Homo sapiens KRT13 (Keratin, type I cytoskeletal 13)

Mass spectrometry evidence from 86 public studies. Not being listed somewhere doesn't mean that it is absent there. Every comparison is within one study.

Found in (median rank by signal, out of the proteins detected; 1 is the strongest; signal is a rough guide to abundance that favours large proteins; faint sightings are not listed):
- esophageal epithelium	rank 2 of 2500 (1 study)
- cervix	rank 1 of 460 (1 study)
- esophagus	rank 3 of 2800 (6 studies, 1 to 4)
- saliva (microbial community with Homo sapiens)	rank 2 of 1200 (2 studies, 1 to 4)
- gingiva	rank 10 of 1400 (1 study)
- gingival crevicular fluid (Homo sapiens with microbial community)	rank 15 of 2500 (1 study)
- dental plaque (microbial community with Homo sapiens)	rank 25 of 2500 (1 study)
- oral squamous cell carcinoma	rank 34 of 4600 (1 study)
- A431 cells	rank 39 of 4400 (3 studies, 21 to 1300)
- HaCaT cells	rank 28 of 2000 (8 studies, middle half 18 to 190)
- ocular surface	rank 26 of 1600 (1 study)
- vagina (microbial community with Homo sapiens)	rank 19 of 520 (1 study)
- skin organoid epidermis	rank 74 of 7100 (1 study)
- epidermis	rank 33 of 1000 (3 studies, 15 to 480)
- head and neck squamous cell carcinoma tumor	rank 120 of 9200 (1 study)
- organotypic epidermis	rank 110 of 6700 (1 study)
- sweat	rank 42 of 920 (2 studies, 39 to 44)
- upper respiratory tract swabs (Homo sapiens with Severe acute respiratory syndrome coronavirus 2)	rank 50 of 1200 (1 study)
- oral squamous cell carcinoma tissue	rank 63 of 1700 (1 study)
- saliva	rank 38 of 520 (15 studies, middle half 10 to 120)
- sputum	rank 59 of 1200 (4 studies, 14 to 140)
- buccal epithelial cells	rank 38 of 440 (1 study)
- tonsil	rank 110 of 3600 (2 studies, 28 to 200)
- epidermis of skin equivalent	rank 120 of 3700 (1 study)
- municipal wastewater influent (microbial community with Homo sapiens)	rank 220 of 9000 (1 study)
- hair shaft	rank 57 of 440 (1 study)
- HSC-6 cells	rank 200 of 3200 (1 study)
- N/TERT-1 keratinocytes	rank 720 of 6900 (1 study)
- thyroid	rank 510 of 2200 (1 study)
- A431/CCKBR cells	rank 680 of 3500 (1 study)
- SCC-25 cells	rank 700 of 3300 (1 study)
- seminal vesicle	rank 580 of 1800 (1 study)
- SiHa cells	rank 560 of 1400 (1 study)
- skin	rank 750 of 1900 (6 studies, 280 to 1700)
- HGEK-16 gingival keratinocytes	rank 1000 of 3100 (1 study)
- prostate	rank 1000 of 2500 (1 study)
- HGEK-16 gingival keratinocytes (Homo sapiens with Aggregatibacter aphrophilus)	rank 1400 of 3300 (1 study)
- anus	rank 1200 of 2600 (1 study)
- HGEK-16 gingival keratinocytes (Homo sapiens with Aggregatibacter aphrophilus with Aggregatibacter actinomycetemcomitans)	rank 1400 of 3300 (1 study)
- HGEK-16 gingival keratinocytes (Homo sapiens with Aggregatibacter actinomycetemcomitans)	rank 1500 of 3300 (1 study)
- endometrium	rank 1900 of 4000 (1 study)
- appendix	rank 1400 of 2000 (1 study)
- melanoma tumor	rank 1700 of 2700 (1 study)
- adrenal gland	rank 2400 of 3600 (1 study)
- melanoma	rank 3500 of 7300 (1 study)
- keratinocytes	rank 3100 of 4900 (1 study)
- skin tumor	rank 4400 of 6500 (1 study)

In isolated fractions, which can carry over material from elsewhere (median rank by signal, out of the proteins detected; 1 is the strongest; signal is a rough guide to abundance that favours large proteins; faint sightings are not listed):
- salivary pellicle, 3-min pellicle	rank 26 of 350 (1 study)
- HaCaT cells, culture medium	rank 50 of 1300 (1 study)
- keratinocytes, integrin adhesion complexes	rank 53 of 1500 (1 study)
- salivary pellicle, pellicle	rank 41 of 450 (1 study)
- saliva, extracellular vesicles	rank 62 of 660 (3 studies, 30 to 150)
- A431 cells, culture medium	rank 280 of 1100 (1 study)
- DOK cells, migrasomes	rank 510 of 2300 (1 study)

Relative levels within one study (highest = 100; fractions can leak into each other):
- epidermis 100, stratum corneum 31, subcutis 3, dermis 2

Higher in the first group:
- human HaCaT keratinocyte cell line; conditioned medium from UVA-irradiated NHEK vs from non-irradiated NHEK: 1.7× (n=7)
- human HaCaT keratinocyte cells transduced with lentiviral shRNA; filaggrin shRNA knockdown vs scrambled shRNA control: 3.7× (n=4)
- culture medium of human HaCaT keratinocytes; V8 protease (24 h) vs vehicle control: 1.7× (n=5)
- human induced pluripotent stem cells differentiated into keratinocytes in culture; passage 0 vs day 17 of differentiation: 17× (n=5)
- skin tape strips from adults with moderate-to-severe atopic dermatitis, abrocitinib arm; abrocitinib 4 weeks vs before treatment, lesional skin: 2.7× (n=11)

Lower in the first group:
- buccal mucosa tissue of human patients; oral squamous cell carcinoma vs normal-looking adjacent mucosa: 420× (n=4)
- esophageal biopsies from people; active eosinophilic esophagitis vs controls without active disease: 3.3× (n=15)
- esophageal biopsies from humans; Barrett's esophagus vs normal esophagus: 43× (n=5)
- esophageal epithelial biopsies from adults; eosinophilic esophagitis vs healthy control: 1.6× (n=10)
- culture medium of human HaCaT keratinocytes; IL-1β vs vehicle control: 1.9× (n=5)
- formalin-fixed paraffin-embedded non-small cell lung cancer tissue; lung adenocarcinoma vs squamous cell carcinoma: 1.9× (n=14)
- stimulated whole saliva pooled from healthy adult volunteers; 0.22 um filtration vs non-processed: 340× (n=3)
- stimulated whole saliva pooled from healthy adult volunteers; 0.45 um filtration vs non-processed: 570× (n=3)
- stimulated whole saliva pooled from healthy adult volunteers; pasteurization (65 C, 30 min) vs non-processed: 120× (n=3)

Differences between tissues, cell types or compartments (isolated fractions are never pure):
- Homo sapiens; cultured fibroblasts vs cultured keratinocytes: 360× lower (n=5)
- Homo sapiens; SCC-25 cells vs HSC-6 cells: 3.3× lower (n=3)